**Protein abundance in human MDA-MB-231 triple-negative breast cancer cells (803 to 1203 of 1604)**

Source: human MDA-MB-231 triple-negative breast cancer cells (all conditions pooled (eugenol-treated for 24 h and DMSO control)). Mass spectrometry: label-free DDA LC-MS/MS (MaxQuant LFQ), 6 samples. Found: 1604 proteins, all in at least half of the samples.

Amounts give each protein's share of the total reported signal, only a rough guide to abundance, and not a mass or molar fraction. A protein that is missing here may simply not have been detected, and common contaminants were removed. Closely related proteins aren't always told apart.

EIF5 (Eukaryotic translation initiation factor 5): 130 ppm; TTC1 (Tetratricopeptide repeat protein 1): 130 ppm; RPL18 (Large ribosomal subunit protein eL18): 130 ppm; PFDN4 (Prefoldin subunit 4): 130 ppm; ERO1A (ERO1-like protein alpha): 130 ppm; GLOD4 (Glyoxalase domain-containing protein 4): 130 ppm; PPM1G (Protein phosphatase 1G): 130 ppm; COX5A (Cytochrome c oxidase subunit 5A, mitochondrial): 130 ppm; PSMA2 (Proteasome subunit alpha type-2): 130 ppm; SLC25A5 (ADP/ATP translocase 2): 130 ppm; NDUFA8 (NADH dehydrogenase [ubiquinone] 1 alpha subcomplex subunit 8): 120 ppm; NEDD8 (Ubiquitin-like protein NEDD8): 120 ppm, found in 5 of 6; PSMD9 (26S proteasome non-ATPase regulatory subunit 9): 120 ppm; PRPS1 (Ribose-phosphate pyrophosphokinase 1): 120 ppm; BCAS2 (Pre-mRNA-splicing factor SPF27): 120 ppm.
TRA2A (Transformer-2 protein homolog alpha): 120 ppm; YTHDF2 (YTH domain-containing family protein 2): 120 ppm; YWHAH (14-3-3 protein eta): 120 ppm; SART1 (U4/U6.U5 tri-snRNP-associated protein 1): 120 ppm; RPL18A (Large ribosomal subunit protein eL20): 120 ppm; PACSIN3 (Protein kinase C and casein kinase substrate in neurons protein 3): 120 ppm; TOMM22 (Mitochondrial import receptor subunit TOM22 homolog): 120 ppm; UQCRC2 (Cytochrome b-c1 complex subunit 2, mitochondrial): 120 ppm; LARS1 (Leucine--tRNA ligase, cytoplasmic): 120 ppm; TRIP6 (Thyroid receptor-interacting protein 6): 120 ppm; RTCB (RNA-splicing ligase RtcB homolog): 120 ppm; SH3BGRL (Adapter SH3BGRL): 120 ppm; SPARC (SPARC): 120 ppm; FKBP2 (Peptidyl-prolyl cis-trans isomerase FKBP2): 120 ppm; SUGT1 (Protein SGT1 homolog): 120 ppm.
ESYT1 (Extended synaptotagmin-1): 120 ppm; RNPS1 (RNA-binding protein with serine-rich domain 1): 120 ppm; A8K3Q9 (60S ribosomal protein L14): 120 ppm; EIF3M (Eukaryotic translation initiation factor 3 subunit M): 120 ppm; HLA-C (HLA class I histocompatibility antigen, C alpha chain): 120 ppm; ACP1 (Low molecular weight phosphotyrosine protein phosphatase): 120 ppm; RPL32 (Large ribosomal subunit protein eL32): 120 ppm; SORD (Sorbitol dehydrogenase): 120 ppm; RIDA (2-iminobutanoate/2-iminopropanoate deaminase): 120 ppm; PSMB5 (Proteasome subunit beta type-5): 120 ppm; COA4 (Cytochrome c oxidase assembly factor 4 homolog, mitochondrial): 120 ppm; HMGN2/HMGN3 (Non-histone chromosomal protein HMG-17): 120 ppm; RAB14 (Ras-related protein Rab-14): 120 ppm; SEPTIN11 (Septin-11): 120 ppm; PSMB2 (Proteasome subunit beta type-2): 120 ppm.
PDLIM4 (PDZ and LIM domain protein 4): 120 ppm; ZC3HAV1 (Zinc finger CCCH-type antiviral protein 1): 120 ppm; CDK1 (Cyclin-dependent kinase 1): 120 ppm; SEPTIN7 (Septin-7): 120 ppm; TIMM9 (Mitochondrial import inner membrane translocase subunit Tim9): 120 ppm; PCNP (PEST proteolytic signal-containing nuclear protein): 120 ppm; CHMP4B (Charged multivesicular body protein 4b): 120 ppm; TIMM8B (Mitochondrial import inner membrane translocase subunit Tim8 B): 120 ppm; GNAI2 (Guanine nucleotide-binding protein G(i) subunit alpha-2): 120 ppm; SRP9 (Signal recognition particle 9 kDa protein): 120 ppm; TNC (Tenascin): 110 ppm; CTSL (Procathepsin L): 110 ppm; CNN3 (Calponin-3): 110 ppm; PFKL (ATP-dependent 6-phosphofructokinase, liver type): 110 ppm; PNPO (Pyridoxine-5'-phosphate oxidase): 110 ppm.
COLGALT1 (Procollagen galactosyltransferase 1): 110 ppm; NUCB2 (Nucleobindin-2): 110 ppm; MYOF (Myoferlin): 110 ppm; SAFB2 (Scaffold attachment factor B2): 110 ppm; LSM12 (Protein LSM12): 110 ppm; BCAP31 (B-cell receptor-associated protein 31): 110 ppm; STOM (Stomatin): 110 ppm; UCHL3 (Ubiquitin carboxyl-terminal hydrolase isozyme L3): 110 ppm; ETF1 (Eukaryotic peptide chain release factor subunit 1): 110 ppm; HDGFL2 (Hepatoma-derived growth factor-related protein 2): 110 ppm; HEBP1 (Heme-binding protein 1): 110 ppm; Q86U75 (Dihydropyrimidinase-related protein 2): 110 ppm; CLIC4 (Chloride intracellular channel protein 4): 110 ppm; ACAA2 (3-ketoacyl-CoA thiolase, mitochondrial): 110 ppm; MYL1/MYL3 (Myosin light chain 1/3, skeletal muscle isoform): 110 ppm, found in 5 of 6.
PSMD7 (26S proteasome non-ATPase regulatory subunit 7): 110 ppm; SMAP (Small acidic protein): 110 ppm; DR1 (Protein Dr1): 110 ppm; HNRNPUL2 (Heterogeneous nuclear ribonucleoprotein U-like protein 2): 110 ppm; SNRPA (U1 small nuclear ribonucleoprotein A): 110 ppm; GTF2I (General transcription factor II-I): 110 ppm; EIF3L (Eukaryotic translation initiation factor 3 subunit L): 110 ppm; NHP2 (H/ACA ribonucleoprotein complex subunit 2): 110 ppm; PPP1R12A (Protein phosphatase 1 regulatory subunit 12A): 110 ppm; UBE2V1 (Ubiquitin-conjugating enzyme E2 variant 1): 110 ppm; RPE (Ribulose-phosphate 3-epimerase): 110 ppm; NUDCD2 (NudC domain-containing protein 2): 110 ppm; TXNRD1 (Thioredoxin reductase 1, cytoplasmic): 110 ppm; RPRD1B (Regulation of nuclear pre-mRNA domain-containing protein 1B): 110 ppm; RPL35 (Large ribosomal subunit protein uL29): 110 ppm.
TBL1XR1 (F-box-like/WD repeat-containing protein TBL1XR1): 110 ppm; MPST (3-mercaptopyruvate sulfurtransferase): 110 ppm; TRIP10 (Cdc42-interacting protein 4): 110 ppm; PFKM (ATP-dependent 6-phosphofructokinase, muscle type): 110 ppm; ALDH9A1 (4-trimethylaminobutyraldehyde dehydrogenase): 110 ppm; H1-10 (Histone H1.10): 110 ppm; FIP1L1 (Pre-mRNA 3'-end-processing factor FIP1): 100 ppm; KLC1 (Kinesin light chain 1): 100 ppm; DCTPP1 (dCTP pyrophosphatase 1): 100 ppm; MVP (Major vault protein): 100 ppm; SF3B5 (Splicing factor 3B subunit 5): 100 ppm; GRB2 (Growth factor receptor-bound protein 2): 100 ppm; RPS23 (Small ribosomal subunit protein uS12): 100 ppm; RPS26/RPS26P11 (Small ribosomal subunit protein eS26): 100 ppm, found in 5 of 6; GRSF1 (G-rich sequence factor 1): 100 ppm.
RAB11B/RAB11A (Ras-related protein Rab-11B): 100 ppm; NDUFA5 (NADH dehydrogenase [ubiquinone] 1 alpha subcomplex subunit 5): 100 ppm; SCAMP3 (Secretory carrier-associated membrane protein 3): 99 ppm; MIX23 (Protein MIX23): 99 ppm; GIGYF2 (GRB10-interacting GYF protein 2): 99 ppm; CHMP4A (Charged multivesicular body protein 4a): 98 ppm; DBNL (Drebrin-like protein): 98 ppm; LMAN1 (Protein ERGIC-53): 98 ppm; GOT1 (Aspartate aminotransferase, cytoplasmic): 98 ppm; LRRC59 (Leucine-rich repeat-containing protein 59): 98 ppm; DTYMK (Thymidylate kinase): 98 ppm; PPP1R18 (Phostensin): 97 ppm; RAB6A/RAB6B (Ras-related protein Rab-6A): 96 ppm, found in 5 of 6; COPA (Coatomer subunit alpha): 96 ppm; NOP16 (Nucleolar protein 16): 95 ppm.
SUMO1 (Small ubiquitin-related modifier 1): 95 ppm; RPA3 (Replication protein A 14 kDa subunit): 95 ppm; SRPRB (Signal recognition particle receptor subunit beta): 95 ppm; EIF1B (Eukaryotic translation initiation factor 1b): 94 ppm, found in 5 of 6; COTL1 (Coactosin-like protein): 93 ppm; SARS1 (Serine--tRNA ligase, cytoplasmic): 93 ppm; CTPS1 (CTP synthase 1): 93 ppm; FLYWCH2 (FLYWCH family member 2): 93 ppm; FHL2 (Four and a half LIM domains protein 2): 93 ppm; ARF4 (ADP-ribosylation factor 4): 93 ppm; PSMD5 (26S proteasome non-ATPase regulatory subunit 5): 93 ppm; ICAM1 (Intercellular adhesion molecule 1): 93 ppm; WBP11 (WW domain-binding protein 11): 93 ppm; RPL37 (Large ribosomal subunit protein eL37): 93 ppm; RTN3 (Reticulon-3): 92 ppm, found in 5 of 6.
OTUB1 (Ubiquitin thioesterase OTUB1): 92 ppm; UFM1 (Ubiquitin-fold modifier 1): 92 ppm; CHCHD4 (Mitochondrial intermembrane space import and assembly protein 40): 92 ppm; AAMP (Angio-associated migratory cell protein): 91 ppm; SCP2 (Sterol carrier protein 2): 91 ppm; ITGA6 (Integrin alpha-6): 91 ppm; AIMP2 (Aminoacyl tRNA synthase complex-interacting multifunctional protein 2): 91 ppm, found in 5 of 6; PGRMC1 (Membrane-associated progesterone receptor component 1): 91 ppm, found in 5 of 6; SNRPA1 (U2 small nuclear ribonucleoprotein A'): 90 ppm; CHCHD3 (MICOS complex subunit MIC19): 90 ppm; LYPD3 (Ly6/PLAUR domain-containing protein 3): 90 ppm; YAP1 (Transcriptional coactivator YAP1): 90 ppm; SMS (Spermine synthase): 90 ppm; TFAM (Transcription factor A, mitochondrial): 89 ppm; CYB5R3 (NADH-cytochrome b5 reductase 3): 89 ppm.
RPL13A (Large ribosomal subunit protein uL13): 89 ppm; ATP1B3 (Sodium/potassium-transporting ATPase subunit beta-3): 89 ppm; GCSH (Glycine cleavage system H protein, mitochondrial): 89 ppm; CPNE1 (Copine-1): 88 ppm; SRSF4 (Serine/arginine-rich splicing factor 4): 88 ppm; TMEM43 (Transmembrane protein 43): 88 ppm; CHTOP (Chromatin target of PRMT1 protein): 87 ppm; MTHFD2 (Bifunctional methylenetetrahydrofolate dehydrogenase/cyclohydrolase, mitochondrial): 87 ppm; SNRPF (Small nuclear ribonucleoprotein F): 87 ppm, found in 5 of 6; HADHA (Trifunctional enzyme subunit alpha, mitochondrial): 87 ppm; TRIR (Telomerase RNA component interacting RNase): 87 ppm; SAR1A (Small COPII coat GTPase SAR1A): 87 ppm; RAP1B/RAP1BL (Ras-related protein Rap-1b): 87 ppm; USP14 (Ubiquitin carboxyl-terminal hydrolase 14): 86 ppm; ZNF326 (DBIRD complex subunit ZNF326): 86 ppm.
PYM1 (Partner of Y14 and mago): 86 ppm; NUP50 (Nuclear pore complex protein Nup50): 86 ppm; HNRNPUL1 (Heterogeneous nuclear ribonucleoprotein U-like protein 1): 86 ppm; KPNA4 (Importin subunit alpha-3): 85 ppm; SSR1 (Translocon-associated protein subunit alpha): 85 ppm; CD109 (CD109 antigen): 85 ppm; PIN1 (Peptidyl-prolyl cis-trans isomerase NIMA-interacting 1): 85 ppm; SEC31A (Protein transport protein Sec31A): 85 ppm; LAP3 (Cytosol aminopeptidase): 85 ppm; ZRANB2 (Zinc finger Ran-binding domain-containing protein 2): 85 ppm; EMD (Emerin): 84 ppm; MDC1 (Mediator of DNA damage checkpoint protein 1): 84 ppm; PSMB4 (Proteasome subunit beta type-4): 84 ppm; UBXN7 (UBX domain-containing protein 7): 84 ppm; GCN1 (Stalled ribosome sensor GCN1): 84 ppm.
LAMB1 (Laminin subunit beta-1): 84 ppm; DHFR (Dihydrofolate reductase): 83 ppm; RPL34 (Large ribosomal subunit protein eL34): 83 ppm, found in 5 of 6; METAP2 (Methionine aminopeptidase 2): 83 ppm; MCFD2 (Multiple coagulation factor deficiency protein 2): 83 ppm, found in 4 of 6; ATL3 (Atlastin-3): 83 ppm; RBM10 (RNA-binding protein 10): 83 ppm; SRRT (Serrate RNA effector molecule homolog): 83 ppm; ATAD3B (ATPase family AAA domain-containing protein 3B): 83 ppm; TXNL1 (Thioredoxin-like protein 1): 83 ppm; GORASP2 (Golgi reassembly-stacking protein 2): 82 ppm; SF3A2 (Splicing factor 3A subunit 2): 82 ppm; POR (NADPH--cytochrome P450 reductase): 82 ppm, found in 5 of 6; TES (Testin): 82 ppm; CD81 (CD81 antigen): 82 ppm.
PFDN1 (Prefoldin subunit 1): 82 ppm; ELOC (Elongin-C): 81 ppm; PPID (Peptidyl-prolyl cis-trans isomerase D): 81 ppm; COASY (Bifunctional coenzyme A synthase): 81 ppm; LARP4 (La-related protein 4): 81 ppm; EIF4E (Eukaryotic translation initiation factor 4E): 81 ppm, found in 5 of 6; NUP98 (Nuclear pore complex protein Nup98-Nup96): 80 ppm, found in 5 of 6; MAT2B (Methionine adenosyltransferase 2 subunit beta): 80 ppm; NQO2 (Ribosyldihydronicotinamide dehydrogenase [quinone]): 80 ppm; SAP18 (Histone deacetylase complex subunit SAP18): 80 ppm; BID (BH3-interacting domain death agonist): 80 ppm; PSMB7 (Proteasome subunit beta type-7): 79 ppm; NDUFS8 (NADH dehydrogenase [ubiquinone] iron-sulfur protein 8, mitochondrial): 78 ppm; POLR2C (DNA-directed RNA polymerase II subunit RPB3): 78 ppm; DSG2 (Desmoglein-2): 78 ppm.
SERPINB5 (Serpin B5): 78 ppm; PLAUR (Urokinase plasminogen activator surface receptor): 78 ppm; DDX19A (ATP-dependent RNA helicase DDX19A): 77 ppm; HMGN1 (Non-histone chromosomal protein HMG-14): 77 ppm; NANS (N-acetylneuraminate-9-phosphate synthase): 77 ppm; TCEA1 (Transcription elongation factor A protein 1): 77 ppm; CTSZ (Cathepsin Z): 77 ppm; FBL (rRNA 2'-O-methyltransferase fibrillarin): 77 ppm; AK4 (Adenylate kinase 4, mitochondrial): 77 ppm, found in 5 of 6; ASPH (Aspartyl/asparaginyl beta-hydroxylase): 77 ppm; TSC22D1/TSC22D2 (TSC22 domain family protein 1): 77 ppm; PRMT1 (Protein arginine N-methyltransferase 1): 76 ppm; IMMT (MICOS complex subunit MIC60): 76 ppm; SUMF2 (Inactive C-alpha-formylglycine-generating enzyme 2): 76 ppm; EIF3E (Eukaryotic translation initiation factor 3 subunit E): 76 ppm.
LANCL1 (Glutathione S-transferase LANCL1): 76 ppm; STAM (Signal transducing adapter molecule 1): 76 ppm; NDUFAB1 (Acyl carrier protein, mitochondrial): 75 ppm; CLINT1 (Clathrin interactor 1): 75 ppm; PYCR1 (Pyrroline-5-carboxylate reductase 1, mitochondrial): 75 ppm; RALY (RNA-binding protein Raly): 75 ppm; GLRX5 (Glutaredoxin-related protein 5, mitochondrial): 75 ppm, found in 5 of 6; SLC25A3 (Solute carrier family 25 member 3): 75 ppm; SURF4 (Surfeit locus protein 4): 74 ppm; RRM1 (Ribonucleoside-diphosphate reductase large subunit): 74 ppm; UTP14A (U3 small nucleolar RNA-associated protein 14 homolog A): 74 ppm; RBX1 (E3 ubiquitin-protein ligase RBX1): 73 ppm; ADH5 (Alcohol dehydrogenase class-3): 73 ppm, found in 5 of 6; MPHOSPH10 (U3 small nucleolar ribonucleoprotein protein MPP10): 73 ppm; TPP1 (Tripeptidyl-peptidase 1): 73 ppm.
ATP2B1 (Plasma membrane calcium-transporting ATPase 1): 73 ppm; ARPC5L (Actin-related protein 2/3 complex subunit 5-like protein): 73 ppm; ALDH7A1 (Alpha-aminoadipic semialdehyde dehydrogenase): 72 ppm; PHF5A (PHD finger-like domain-containing protein 5A): 72 ppm; PSMB3 (Proteasome subunit beta type-3): 72 ppm, found in 5 of 6; ABHD14B (Putative protein-lysine deacylase ABHD14B): 72 ppm; SCARB1 (Scavenger receptor class B member 1): 72 ppm; SRSF5 (Serine/arginine-rich splicing factor 5): 72 ppm; DDX1 (ATP-dependent RNA helicase DDX1): 71 ppm; SLC2A3/SLC2A14 (Solute carrier family 2, facilitated glucose transporter member 3): 71 ppm; ANXA7 (Annexin A7): 71 ppm; TSN (Translin): 71 ppm; ARPC5 (Actin-related protein 2/3 complex subunit 5): 71 ppm; ALPP/ALPG (Alkaline phosphatase, placental type): 71 ppm; NDUFA2 (NADH dehydrogenase [ubiquinone] 1 alpha subcomplex subunit 2): 71 ppm.
PSME3 (Proteasome activator complex subunit 3): 71 ppm, found in 5 of 6; INF2 (Inverted formin-2): 71 ppm; CHMP5 (Charged multivesicular body protein 5): 70 ppm; BTF3L4 (Transcription factor BTF3 homolog 4): 70 ppm; RPA1 (Replication protein A 70 kDa DNA-binding subunit): 70 ppm; TWF1 (Twinfilin-1): 70 ppm; COMT (Catechol O-methyltransferase): 70 ppm, found in 5 of 6; MYCBP (c-Myc-binding protein): 70 ppm; DKFZp686O15119 (Glutaminase): 69 ppm; MTAP (S-methyl-5'-thioadenosine phosphorylase): 69 ppm, found in 5 of 6; NUCKS1 (Nuclear ubiquitous casein and cyclin-dependent kinase substrate 1): 69 ppm, found in 5 of 6; SLC16A3 (Monocarboxylate transporter 4): 69 ppm; HADHB (Trifunctional enzyme subunit beta, mitochondrial): 68 ppm; PTRHD1 (Putative peptidyl-tRNA hydrolase PTRHD1): 68 ppm, found in 5 of 6; PSMD6 (26S proteasome non-ATPase regulatory subunit 6): 68 ppm.
PRPF40A (Pre-mRNA-processing factor 40 homolog A): 68 ppm; CAPZA2 (F-actin-capping protein subunit alpha-2): 68 ppm; NUDT21 (Cleavage and polyadenylation specificity factor subunit 5): 68 ppm; AKR1A1 (Aldo-keto reductase family 1 member A1): 68 ppm; FAM50A (Protein FAM50A): 67 ppm; HCFC1 (Host cell factor 1): 67 ppm, found in 5 of 6; DPY30 (Protein dpy-30 homolog): 67 ppm; ATP5IF1 (ATPase inhibitor, mitochondrial): 67 ppm, found in 4 of 6; EEF1E1 (Eukaryotic translation elongation factor 1 epsilon-1): 67 ppm; SRRM1 (Serine/arginine repetitive matrix protein 1): 67 ppm; ACO2 (Aconitate hydratase, mitochondrial): 67 ppm; EEA1 (Early endosome antigen 1): 66 ppm; CD70 (CD70 antigen): 66 ppm; HUWE1 (E3 ubiquitin-protein ligase HUWE1): 66 ppm; SNX12 (Sorting nexin-12): 66 ppm.
ECI1 (Enoyl-CoA delta isomerase 1, mitochondrial): 66 ppm; EGFR (Epidermal growth factor receptor): 65 ppm; Q96DP0 (Complex I-9kD): 65 ppm; FEN1 (Flap endonuclease 1): 65 ppm; NOL3 (Nucleolar protein 3): 65 ppm, found in 5 of 6; RBM12 (RNA-binding protein 12): 65 ppm; AP2B1 (AP-2 complex subunit beta): 64 ppm; MCAM (Cell surface glycoprotein MUC18): 64 ppm, found in 5 of 6; DAP (Death-associated protein 1): 63 ppm, found in 5 of 6; PURB (Transcriptional regulator protein Pur-beta): 63 ppm; GFPT1 (Glutamine--fructose-6-phosphate aminotransferase [isomerizing] 1): 63 ppm; PEG10 (Retrotransposon-derived protein PEG10): 63 ppm; HK1 (Hexokinase-1): 63 ppm; ERC1 (ELKS/Rab6-interacting/CAST family member 1): 63 ppm, found in 5 of 6; SLTM (SAFB-like transcription modulator): 63 ppm.
POLE3 (DNA polymerase epsilon subunit 3): 63 ppm, found in 3 of 6; VAMP3/VAMP2 (Vesicle-associated membrane protein 3): 62 ppm, found in 5 of 6; PICALM (Phosphatidylinositol-binding clathrin assembly protein): 62 ppm; VPS26A (Vacuolar protein sorting-associated protein 26A): 62 ppm; NAA10 (N-alpha-acetyltransferase 10): 61 ppm; VAPA (Vesicle-associated membrane protein-associated protein A): 61 ppm; PABPC4 (Polyadenylate-binding protein 4): 61 ppm; GAA (Lysosomal alpha-glucosidase): 61 ppm, found in 5 of 6; LSM7 (U6 snRNA-associated Sm-like protein LSm7): 61 ppm; CARM1 (Histone-arginine methyltransferase CARM1): 61 ppm, found in 5 of 6; PAIP1 (Polyadenylate-binding protein-interacting protein 1): 61 ppm; ALDH18A1 (Delta-1-pyrroline-5-carboxylate synthase): 60 ppm, found in 5 of 6; SFXN1 (Sideroflexin-1): 60 ppm; API5 (Apoptosis inhibitor 5): 60 ppm; PSME1 (Proteasome activator complex subunit 1): 60 ppm.
LYAR (Cell growth-regulating nucleolar protein): 60 ppm; SNRPN/SNRPB (Small nuclear ribonucleoprotein-associated protein N): 60 ppm; PDHA1 (Pyruvate dehydrogenase E1 component subunit alpha, somatic form, mitochondrial): 60 ppm; CKS2 (Cyclin-dependent kinases regulatory subunit 2): 60 ppm; DNM2 (Dynamin-2): 59 ppm; BAG1 (BAG family molecular chaperone regulator 1): 59 ppm; ATOX1 (Copper transport protein ATOX1): 59 ppm; PC (Pyruvate carboxylase, mitochondrial): 59 ppm; DHX15 (ATP-dependent RNA helicase DHX15): 59 ppm, found in 5 of 6; TBCB (Tubulin-folding cofactor B): 59 ppm; HTATIP2 (Protein HTATIP2): 58 ppm; CCAR1 (Cell division cycle and apoptosis regulator protein 1): 58 ppm, found in 5 of 6; GOLGA2 (Golgin subfamily A member 2): 58 ppm; PTGR1 (Prostaglandin reductase 1): 58 ppm, found in 5 of 6; TPM1 (Tropomyosin 1 (Alpha), isoform CRA_m): 58 ppm.
NDUFS1 (NADH-ubiquinone oxidoreductase 75 kDa subunit, mitochondrial): 58 ppm, found in 5 of 6; CD9 (CD9 antigen): 57 ppm, found in 5 of 6; SDHAF2 (Succinate dehydrogenase assembly factor 2, mitochondrial): 57 ppm; CCDC86 (Coiled-coil domain-containing protein 86): 57 ppm; ATP6V1A (V-type proton ATPase catalytic subunit A): 57 ppm; ACAT2 (Acetyl-CoA acetyltransferase, cytosolic): 57 ppm, found in 5 of 6; LUC7L (Putative RNA-binding protein Luc7-like 1): 57 ppm; MSH2 (DNA mismatch repair protein Msh2): 56 ppm; MTCH2 (Mitochondrial carrier homolog 2): 56 ppm; MT1E/MT1M (Metallothionein-1E): 56 ppm; DYNLL1/DYNLL2 (Dynein light chain 1, cytoplasmic): 56 ppm; SNRNP40 (U5 small nuclear ribonucleoprotein 40 kDa protein): 56 ppm; FAM136A (Protein FAM136A): 56 ppm; SDHB (Succinate dehydrogenase [ubiquinone] iron-sulfur subunit, mitochondrial): 56 ppm; MRPL49 (Large ribosomal subunit protein mL49): 56 ppm.
PELP1 (Proline-, glutamic acid- and leucine-rich protein 1): 55 ppm; MCM5 (DNA replication licensing factor MCM5): 55 ppm; DCTN1 (Dynactin subunit 1): 55 ppm, found in 5 of 6; GEMIN5 (Gem-associated protein 5): 55 ppm; LPCAT1 (Lysophosphatidylcholine acyltransferase 1): 55 ppm, found in 5 of 6; LAMTOR5 (Ragulator complex protein LAMTOR5): 55 ppm; ALDH2 (Aldehyde dehydrogenase, mitochondrial): 55 ppm; NIT2 (Omega-amidase NIT2): 54 ppm; SMARCC1 (SWI/SNF complex subunit SMARCC1): 54 ppm; CIRBP (Cold-inducible RNA-binding protein): 54 ppm; HEXIM1 (Protein HEXIM1): 54 ppm, found in 5 of 6; UGP2 (UTP--glucose-1-phosphate uridylyltransferase): 54 ppm; SMARCE1 (SWI/SNF-related matrix-associated actin-dependent regulator of chromatin subfamily E member 1): 53 ppm; NNMT (Nicotinamide N-methyltransferase): 53 ppm; HEBP2 (Heme-binding protein 2): 53 ppm.
OSTF1 (Osteoclast-stimulating factor 1): 53 ppm, found in 5 of 6; PSMD8 (26S proteasome non-ATPase regulatory subunit 8): 53 ppm; TMED10 (Transmembrane emp24 domain-containing protein 10): 53 ppm; CTBP2 (C-terminal-binding protein 2): 53 ppm, found in 3 of 6; MKI67 (Proliferation marker protein Ki-67): 53 ppm; WDR77 (Methylosome protein WDR77): 53 ppm, found in 5 of 6; TMA7/TMA7B (Translation machinery-associated protein 7): 52 ppm, found in 5 of 6; ANXA4 (Annexin A4): 52 ppm; GLUD1 (Glutamate dehydrogenase 1, mitochondrial): 52 ppm; SREK1 (Splicing regulatory glutamine/lysine-rich protein 1): 52 ppm, found in 5 of 6; ANXA3 (Annexin A3): 52 ppm; SERF2 (Small EDRK-rich factor 2): 52 ppm; EIF3D (Eukaryotic translation initiation factor 3 subunit D): 52 ppm, found in 5 of 6; SNAPIN (SNARE-associated protein Snapin): 52 ppm; GATAD2B (Transcriptional repressor p66-beta): 52 ppm.
HAT1 (Histone acetyltransferase type B catalytic subunit): 52 ppm, found in 5 of 6; CKS1B (Cyclin-dependent kinases regulatory subunit 1): 51 ppm; PPP1CB (Serine/threonine-protein phosphatase PP1-beta catalytic subunit): 51 ppm, found in 5 of 6; A0A1U9X9A9 (PRRC2A): 51 ppm; POLR2M (DNA-directed RNA polymerase II subunit GRINL1A, isoforms 4/5): 51 ppm, found in 5 of 6; VPS29 (Vacuolar protein sorting-associated protein 29): 51 ppm; NPTN (Neuroplastin): 51 ppm; TYMS (Thymidylate synthase): 51 ppm; TTLL12 (Tubulin--tyrosine ligase-like protein 12): 51 ppm; RAE1 (mRNA export factor RAE1): 50 ppm; FAM114A1 (Protein NOXP20): 50 ppm, found in 5 of 6; PPP1R2/PPP1R2B (Protein phosphatase inhibitor 2): 50 ppm, found in 5 of 6; FAM162A (Protein FAM162A): 50 ppm, found in 5 of 6; ESD (S-formylglutathione hydrolase): 50 ppm; CBS (Cystathionine beta-synthase): 50 ppm.
CAT (Catalase): 50 ppm, found in 5 of 6; RAB5C (Ras-related protein Rab-5C): 50 ppm; GLRX (Glutaredoxin-1): 50 ppm, found in 5 of 6; NDUFS3 (NADH dehydrogenase [ubiquinone] iron-sulfur protein 3, mitochondrial): 50 ppm; HSD17B4 (Peroxisomal multifunctional enzyme type 2): 49 ppm; COPS3 (COP9 signalosome complex subunit 3): 49 ppm; ACTL6A (Actin-like protein 6A): 49 ppm, found in 5 of 6; CWC15 (Spliceosome-associated protein CWC15 homolog): 49 ppm; MAP7 (Ensconsin): 49 ppm, found in 5 of 6; TPX2 (Targeting protein for Xklp2): 49 ppm; GET3 (ATPase GET3): 49 ppm.